## purab – Purine-rich element-binding protein Ab, Danio rerio

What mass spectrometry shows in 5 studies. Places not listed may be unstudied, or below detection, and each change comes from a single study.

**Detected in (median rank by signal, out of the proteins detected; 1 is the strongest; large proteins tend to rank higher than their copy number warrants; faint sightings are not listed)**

- liver [#890 of 5200 (1 study)]
- PAC2 cells [#1300 of 6400 (1 study)]
- eye [#1100 of 2700 (1 study)]
- larva [#3400 of 6000 (1 study)]

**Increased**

- day 28 (late stationary phase) vs day 4 (early exponential phase) [zebrafish PAC2 embryonic cell line cultured cells]: 3.1× (n=3)
- day 18 (early stationary phase) vs day 7 (mid-exponential phase) [zebrafish PAC2 embryonic cell line cultured cells]: 2.1× (n=3)

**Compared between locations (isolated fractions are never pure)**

- lens nucleus vs lens cortex [lens of adult wild-type AB zebrafish]: 1.8× lower (n=3)